# LPE 22:3

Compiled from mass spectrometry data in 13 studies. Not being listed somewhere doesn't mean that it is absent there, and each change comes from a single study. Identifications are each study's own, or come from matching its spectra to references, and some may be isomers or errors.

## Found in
cerebral cortex (Mus musculus): 3 studies
left ventricle (Homo sapiens): 2 studies
basal ganglia (Mus musculus): 2 studies
cerebellum (Mus musculus): 2 studies
hippocampus (Mus musculus): 2 studies
medulla (Mus musculus): 2 studies
olfactory bulb (Mus musculus): 2 studies
pons (Mus musculus): 2 studies
blood plasma (Homo sapiens): 1 study
adipose stem cells (Homo sapiens): 1 study
HEK293T cells (Homo sapiens): 1 study
A549 cells (Homo sapiens): 1 study
A549 cells (Homo sapiens with Rickettsia parkeri): 1 study
frontal cortex (Homo sapiens): 1 study
hypothalamus (Mus musculus): 1 study
midbrain (Mus musculus): 1 study
thalamus (Mus musculus): 1 study
liver (Mus musculus): 1 study
liver tumor (Mus musculus): 1 study

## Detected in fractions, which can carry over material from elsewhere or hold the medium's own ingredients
frontal cortex, extracellular vesicles (Homo sapiens): 1 study
skeletal muscle, mitochondria (Mus musculus): 1 study

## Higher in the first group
lungs of C57BL/6 mice; influenza infection (1 day) vs uninfected, in wild-type mice: 1.5-fold (n=5)